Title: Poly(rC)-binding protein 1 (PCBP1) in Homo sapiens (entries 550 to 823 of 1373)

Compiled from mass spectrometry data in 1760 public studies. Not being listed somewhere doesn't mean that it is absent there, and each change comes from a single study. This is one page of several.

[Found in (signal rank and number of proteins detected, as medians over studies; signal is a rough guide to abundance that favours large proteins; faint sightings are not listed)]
- urothelial cells (Homo sapiens with BK polyomavirus) [#420 of 7500 (1 study)]
- UMRC-2 cells [#240 of 2400 (1 study)]
- iPSC-derived neural stem cells (Homo sapiens with Dengue virus) [#190 of 1500 (1 study)]
- primary hepatocytes [#340 of 4900 (3 studies, 290 to 450)]
- N/TERT-1 keratinocytes [#410 of 6900 (1 study)]
- platelets [#280 of 3100 (7 studies, 160 to 840)]
- iPSC-derived neural stem cells [#190 of 1500 (1 study)]
- fibroblasts [#380 of 5700 (6 studies, 170 to 1500)]
- urothelial cells [#440 of 7500 (1 study)]
- SU-DIPGXIII cells [#260 of 2600 (1 study)]
- breast cell lines [#250 of 2300 (1 study)]
- neutrophils [#270 of 2900 (5 studies, 160 to 1100)]
- placenta barrier model [#430 of 7000 (1 study)]
- MOLT-4 cells [#380 of 5600 (2 studies, 130 to 630)]
- pelvis bone marrow [#380 of 5500 (1 study)]
- lung [#280 of 3100 (11 studies, middle half 190 to 330)]
- renal proximal tubular epithelial cells [#440 of 7500 (1 study)]
- medulla oblongata [#280 of 2900 (1 study)]
- meibomian gland carcinoma cells [#320 of 3800 (1 study)]
- UM-UC-3 cells [#330 of 4100 (2 studies, 220 to 440)]
- esophagus [#270 of 2800 (6 studies, 160 to 480)]
- skeletal muscle organoids [#160 of 920 (1 study)]
- PANC-1 and stellate cell co-culture [#250 of 2200 (1 study)]
- fibroblastic foci [#240 of 2000 (2 studies, 210 to 260)]
- AC16 cells (Homo sapiens with Severe acute respiratory syndrome coronavirus 2) [#350 of 4400 (1 study)]
- NUGC-4 cells [#250 of 2300 (1 study)]
- renal proximal tubular epithelial cells (Homo sapiens with BK polyomavirus) [#460 of 7500 (1 study)]
- temporal lobe [#320 of 3800 (1 study)]
- aortic endothelial cells [#420 of 6100 (2 studies, 160 to 670)]
- fibroblasts (Homo sapiens with human cytomegalovirus) [#430 of 6600 (1 study)]
- epidermal keratinocytes [#290 of 2900 (3 studies, 170 to 660)]
- MCF7-TR cells [#190 of 1300 (1 study)]
- LN-18 cells [#250 of 2300 (1 study)]
- LNCaP-abl cells [#230 of 1900 (1 study)]
- RPE1 cells [#300 of 3000 (5 studies, 200 to 360)]
- thoracic aorta [#440 of 6800 (1 study)]
- alveoli [#200 of 1400 (1 study)]
- SUIT-2 cells [#260 of 2300 (2 studies, 180 to 330)]
- brown adipocytes [#300 of 3100 (1 study)]
- NCI-H1975 cells [#400 of 5500 (2 studies, 350 to 450)]
- hepatic stellate cells [#440 of 6400 (1 study)]
- parietal cortex [#330 of 3700 (1 study)]
- coronary artery endothelial cells [#340 of 3900 (4 studies, 99 to 1100)]
- blood neutrophils [#320 of 3500 (10 studies, middle half 290 to 420)]
- SCC-25 cells [#310 of 3300 (1 study)]
- aortic valve [#340 of 3800 (1 study)]
- Huh7 cells (Homo sapiens with Severe acute respiratory syndrome coronavirus 2) [#420 of 5900 (2 studies, 190 to 660)]
- high-grade glioma [#330 of 3500 (2 studies, 250 to 400)]
- adipocytes [#340 of 3700 (2 studies, 240 to 440)]
- small intestine epithelium [#170 of 890 (1 study)]
- retina [#360 of 4100 (2 studies, 270 to 440)]
- GP2d cells [#440 of 6200 (1 study)]
- dorsal subventricular zone [#160 of 770 (1 study)]
- lateral ganglionic eminence [#160 of 770 (1 study)]
- HFFF-TERT fibroblasts (Homo sapiens with Human betaherpesvirus 5) [#470 of 7000 (2 studies, 410 to 530)]
- myoblasts (Homo sapiens with Zika virus) [#320 of 3300 (1 study)]
- appendix [#250 of 2000 (1 study)]
- tumor-associated macrophages [#380 of 4700 (2 studies, 170 to 600)]
- kidney cortex [#320 of 3100 (3 studies, 250 to 350)]
- NCI-H838 cells [#320 of 3100 (1 study)]
- pelvis [#420 of 5400 (1 study)]
- lung alveoli [#230 of 1700 (1 study)]
- colorectal cancer organoids [#390 of 4600 (4 studies, 200 to 1400)]
- ChiPS4 cells [#350 of 3900 (1 study)]
- hepatocyte spheroids [#320 of 3200 (3 studies, 280 to 750)]
- 293T cells (Homo sapiens with Severe acute respiratory syndrome coronavirus 2) [#500 of 7600 (1 study)]
- HCC1937 cells [#370 of 4100 (1 study)]
- kidney [#300 of 2700 (10 studies, middle half 260 to 390)]
- MDA-MB-415 cells [#360 of 4000 (1 study)]
- glomeruli [#210 of 1300 (4 studies, 120 to 240)]
- Hep3B2.1-7 cells [#470 of 6600 (1 study)]
- intestinal epithelial cell monolayers [#430 of 5500 (1 study)]
- temporal cortex [#400 of 4800 (2 studies, 380 to 420)]
- striatum [#170 of 840 (1 study)]
- bone marrow mesenchymal stromal cells [#410 of 4800 (2 studies, 380 to 430)]
- glioblastoma cells [#350 of 3600 (7 studies, 69 to 1300)]
- RT-112 cells [#300 of 2600 (2 studies, 32 to 560)]
- HepAD38 cells [#390 of 4400 (1 study)]
- SNU-475 cells [#190 of 1000 (1 study)]
- B cells [#320 of 2900 (3 studies, 68 to 1900)]
- brain [#400 of 4500 (4 studies, 330 to 650)]
- neuroblastoma cells [#240 of 1600 (3 studies, 130 to 360)]
- adrenal medulla [#300 of 2400 (1 study)]
- epidermis [#230 of 1400 (4 studies, 170 to 290)]
- C3A cells [#350 of 3400 (1 study)]
- amnion [#280 of 2100 (1 study)]
- left atrium [#440 of 5300 (1 study)]
- H1792 cells [#320 of 2900 (1 study)]
- MKN45 cells [#300 of 2400 (1 study)]
- metastatic pancreatic ductal adenocarcinoma tumor [#510 of 7000 (1 study)]
- leukocytes [#180 of 880 (1 study)]
- podocytes [#320 of 2700 (2 studies, 260 to 370)]
- seminal vesicle [#260 of 1800 (1 study)]
- ovary [#370 of 3600 (2 studies, 320 to 420)]
- C-28/I2 cells [#380 of 3800 (1 study)]
- iPSC-derived podocytes [#360 of 3400 (1 study)]
- glomerulus [#250 of 1600 (6 studies, 200 to 360)]
- bone marrow stromal cells [#330 of 2800 (2 studies, 210 to 450)]
- ocular surface [#250 of 1600 (1 study)]
- medial ganglionic eminence [#170 of 760 (1 study)]
- cerebellar white matter [#190 of 890 (1 study)]
- tear fluid [#300 of 2400 (7 studies, 260 to 810)]
- T47D cells [#410 of 4300 (8 studies, middle half 250 to 510)]
- LN-229 cells [#280 of 2000 (2 studies, 220 to 340)]
- SUIT-2.028 cells [#260 of 1700 (1 study)]
- HFF-1 cells (Homo sapiens with Human betaherpesvirus 5) [#440 of 5100 (1 study)]
- RERF-LC-KJ cells [#360 of 3300 (1 study)]
- 3D intestinal model (Homo sapiens with Entamoeba histolytica) [#220 of 1200 (1 study)]
- entorhinal cortex [#440 of 4800 (1 study)]
- SF188 cells [#340 of 2800 (1 study)]
- stratum corneum [#380 of 3500 (1 study)]
- Expi293F cells [#370 of 3400 (1 study)]
- Calu-3 cells [#560 of 7400 (2 studies, 110 to 1000)]
- right atrium [#470 of 5200 (2 studies, 450 to 490)]
- neural retina [#180 of 810 (1 study)]
- foreskin fibroblasts [#360 of 3000 (3 studies, 230 to 2800)]
- thyroid [#290 of 1900 (3 studies, 220 to 610)]
- nasal mucosa [#320 of 2400 (2 studies, 280 to 360)]
- carotid atherosclerotic plaque [#360 of 3000 (2 studies, 320 to 400)]
- subcutaneous adipose tissue [#360 of 3100 (4 studies, 300 to 440)]
- breast [#310 of 2300 (6 studies, 220 to 410)]
- pancreatic tumor epithelium [#370 of 3200 (1 study)]
- infrarenal aorta [#320 of 2300 (1 study)]
- iPSC-derived neural stem cells (Homo sapiens with Zika virus) [#260 of 1500 (1 study)]
- cortical organoids [#460 of 4800 (5 studies, 220 to 790)]
- pancreatic stellate cells [#350 of 2800 (2 studies, 230 to 480)]
- gastric tumor tissue immune cells [#270 of 1600 (1 study)]
- iPSC-derived cortical neurons [#500 of 5500 (2 studies, 120 to 890)]
- subplate [#200 of 830 (1 study)]
- tumor interstitial fluid [#250 of 1400 (2 studies, 210 to 300)]
- sputum [#290 of 1800 (3 studies, 240 to 340)]
- left ventricle [#470 of 4700 (4 studies, 350 to 710)]
- pancreatic cancer cells [#540 of 6300 (3 studies, 200 to 1100)]
- cancer cell lines [#570 of 6900 (2 studies, 540 to 610)]
- aortic smooth muscle cells [#500 of 5300 (1 study)]
- internal thoracic artery endothelial cells [#380 of 3000 (1 study)]
- cerebellar cortex [#200 of 790 (1 study)]
- liver spheroids [#420 of 3700 (2 studies, 350 to 500)]
- skin [#290 of 1800 (17 studies, middle half 260 to 380)]
- MDA-MB-231-LM2 cells [#520 of 5600 (1 study)]
- uterine fluid [#340 of 2400 (1 study)]
- U1 cells (Homo sapiens with Human immunodeficiency virus 1) [#560 of 6400 (1 study)]
- hepatocyte-like cells [#400 of 3300 (1 study)]
- duodenum [#260 of 1300 (2 studies, 240 to 280)]
- liver [#480 of 4700 (21 studies, middle half 340 to 630)]
- arterial media [#180 of 670 (1 study)]
- cerebral cortex [#490 of 4600 (6 studies, 140 to 940)]
- tear fluid and conjunctival cells [#240 of 1100 (1 study)]
- mature scar [#270 of 1400 (1 study)]
- SW480 and SW620 cells [#440 of 3700 (1 study)]
- melanoma tumor [#380 of 2700 (1 study)]
- iPSC-derived cardioids [#490 of 4600 (1 study)]
- articular cartilage [#450 of 3800 (2 studies, 330 to 570)]
- ileal surface epithelium [#240 of 1100 (1 study)]
- HepaRG cells [#340 of 2200 (3 studies, 260 to 350)]
- oocytes [#320 of 1900 (1 study)]
- interventricular septum [#540 of 5400 (1 study)]
- SK-N-SH cells (Homo sapiens with Severe acute respiratory syndrome coronavirus 2) [#500 of 4600 (1 study)]
- TIG-3 cells [#610 of 6700 (1 study)]
- BJ fibroblasts [#380 of 2500 (1 study)]
- femoral artery [#460 of 3600 (1 study)]
- HFFF-TERT fibroblasts (Homo sapiens with human cytomegalovirus) [#570 of 5800 (1 study)]
- HCC38 cells [#240 of 960 (1 study)]
- iris [#400 of 2800 (1 study)]
- dermis [#320 of 1800 (2 studies, 300 to 350)]
- LNCaP AI cells [#630 of 6700 (1 study)]
- NB1 cells [#700 of 8300 (2 studies, 150 to 1300)]
- frontal cortex [#470 of 3700 (5 studies, 260 to 980)]
- pericytes (Homo sapiens with Severe acute respiratory syndrome coronavirus 2) [#620 of 6500 (1 study)]
- endothelial cells [#510 of 4300 (1 study)]
- tubulointerstitium [#280 of 1300 (1 study)]
- mammary gland [#240 of 950 (1 study)]
- dental pulp [#230 of 870 (1 study)]
- SGBS preadipocytes [#400 of 2600 (1 study)]
- HFFF-TERT fibroblasts [#650 of 6900 (2 studies, 560 to 740)]
- hippocampus [#510 of 4100 (4 studies, 410 to 690)]
- 3D intestinal model [#260 of 1100 (1 study)]
- left ventricle myocardium [#410 of 2700 (3 studies, 380 to 620)]
- 786-O cells [#260 of 1100 (2 studies, 230 to 290)]
- HFFF-TERT fibroblasts (Homo sapiens with Vaccinia virus) [#660 of 6900 (2 studies, 550 to 770)]
- brainstem [#500 of 4000 (1 study)]
- exocrine pancreas parenchyma [#390 of 2500 (1 study)]
- craniopharyngioma [#480 of 3600 (1 study)]
- patient-derived tumoroids [#660 of 6600 (1 study)]
- jejunum [#100 of 160 (1 study)]
- pericytes (Homo sapiens with Human immunodeficiency virus 1 with Severe acute respiratory syndrome coronavirus 2) [#650 of 6500 (1 study)]
- intestine [#400 of 2400 (2 studies, 310 to 480)]
- gingival crevicular fluid (Homo sapiens with microbial community) [#410 of 2500 (1 study)]
- endometrial organoids [#270 of 1100 (1 study)]
- urinary bladder [#460 of 3100 (2 studies, 290 to 620)]
- premotor cortex [#500 of 3700 (1 study)]
- SW1710 cells [#420 of 2500 (1 study)]
- bronchoalveolar lavage fluid [#360 of 1900 (4 studies, 120 to 480)]
- CHP-212 cells [#360 of 1900 (1 study)]
- blood [#490 of 3400 (1 study)]
- ReN-derived astrocytes [#400 of 2300 (1 study)]
- intervertebral disc (Homo sapiens with Mycobacterium tuberculosis) [#310 of 1400 (1 study)]
- ACH-3P cells [#430 of 2600 (1 study)]
- prostate tumor xenograft [#330 of 1500 (1 study)]
- CA1 region of hippocampus [#620 of 5300 (1 study)]
- placenta [#340 of 1600 (3 studies, 230 to 410)]
- trigeminal ganglion [#400 of 2300 (1 study)]
- perirhinal cortex [#600 of 4900 (1 study)]
- choroid plexus organoids [#680 of 6300 (1 study)]
- heart left ventricle [#470 of 3100 (5 studies, 440 to 990)]
- JJN-3 cells [#780 of 8400 (1 study)]
- urothelial tumor cells [#520 of 3700 (1 study)]
- skin dermal-epidermal junction [#260 of 920 (1 study)]
- MCF7 and T47D cells [#740 of 7400 (1 study)]
- gastric tumor tissue [#340 of 1500 (1 study)]
- kidney tubulointerstitium [#720 of 6800 (1 study)]
- cerebellum [#540 of 3700 (5 studies, 200 to 750)]
- BxPC-3 cells [#470 of 2800 (4 studies, 170 to 740)]
- BPH1 cells [#350 of 1600 (1 study)]
- right atrial appendage [#560 of 3900 (1 study)]
- ABC-1 cells [#520 of 3300 (1 study)]
- left atrial appendage [#430 of 2200 (1 study)]
- fibroblasts (Homo sapiens with Murine respirovirus) [#790 of 7300 (1 study)]
- intracellular in epithelial cells (Pseudomonas aeruginosa with Homo sapiens) [#600 of 4200 (1 study)]
- sensorimotor cortex [#530 of 3200 (1 study)]
- olfactory mucosa [#540 of 3300 (1 study)]
- thrombus [#390 of 1800 (2 studies, 280 to 500)]
- kidney stone [#190 of 400 (1 study)]
- olfactory bulb [#520 of 3000 (2 studies, 310 to 720)]
- pleura [#700 of 5500 (1 study)]
- visceral adipose tissue [#450 of 2300 (3 studies, 290 to 640)]
- middle temporal gyrus [#540 of 3200 (1 study)]
- SNU-423 cells [#780 of 6600 (1 study)]
- limbal epithelial stem cells [#610 of 4100 (1 study)]
- drain fluid [#370 of 1500 (1 study)]
- spinal cord [#280 of 820 (1 study)]
- NALM-6 cells [#870 of 8100 (1 study)]
- white matter [#430 of 2000 (6 studies, 240 to 640)]
- blood platelets [#490 of 2600 (4 studies, 160 to 790)]
- sonicate fluid [#420 of 1900 (2 studies, 360 to 480)]
- NCI-H1568 cells [#830 of 7200 (1 study)]
- pericytes [#790 of 6500 (1 study)]
- hepatocytes [#580 of 3500 (7 studies, 290 to 850)]
- amygdala [#410 of 1700 (1 study)]
- 3D bone model [#570 of 3300 (1 study)]
- cartilage [#250 of 620 (1 study)]
- infected red blood cells (Plasmodium falciparum with Homo sapiens) [#430 of 1900 (1 study)]
- peripheral blood mononuclear cells [#770 of 5900 (5 studies, 89 to 1600)]
- cervical squamous cell carcinoma cells [#800 of 6300 (1 study)]
- breast lobules [#300 of 900 (1 study)]
- pancreatic stroma [#460 of 2000 (1 study)]
- pancreatic tumor stroma [#450 of 1900 (1 study)]
- sural nerve [#310 of 920 (1 study)]
- mitral valve [#560 of 3000 (1 study)]
- skeletal muscle [#470 of 2100 (17 studies, middle half 360 to 500)]
- glioblastoma stem cells [#560 of 2900 (2 studies, 350 to 760)]
- heart [#550 of 2800 (5 studies, 170 to 640)]
- skull bone marrow [#690 of 4300 (1 study)]
- SiHa cells (Homo sapiens with Human papillomavirus type 16) [#650 of 3900 (1 study)]
- iPSC-derived neural cells [#950 of 8300 (1 study)]
- MSTO-211H spheroids [#200 of 360 (1 study)]
- glioblastoma tumor [#600 of 3100 (1 study)]
- bile duct [#560 of 2800 (2 studies, 190 to 930)]
- spleen [#610 of 3200 (1 study)]
- kidney tubules [#760 of 5000 (1 study)]
- vertebral bone marrow [#300 of 760 (1 study)]
- dermal interstitial fluid [#390 of 1300 (1 study)]
- HFF cells infected with parasites (Toxoplasma gondii with Homo sapiens) [#690 of 4000 (1 study)]
- vertebral bone [#210 of 360 (1 study)]
- gastric tumor stroma [#430 of 1500 (1 study)]
- BT-20 cells [#850 of 6000 (2 studies, 240 to 1500)]
- 1BR3-hTERT cells [#940 of 7400 (1 study)]
- endometrial stromal cells [#390 of 1300 (1 study)]
- sperm [#570 of 2600 (9 studies, middle half 280 to 780)]
- midbrain organoids [#740 of 4400 (2 studies, 430 to 1000)]
- right ventricle myocardium [#570 of 2600 (1 study)]
- skull [#730 of 4200 (2 studies, 340 to 1100)]
- THP-1 macrophages (Homo sapiens with Vaccinia virus) [#950 of 7200 (1 study)]
- urothelial tumoroids [#690 of 3800 (1 study)]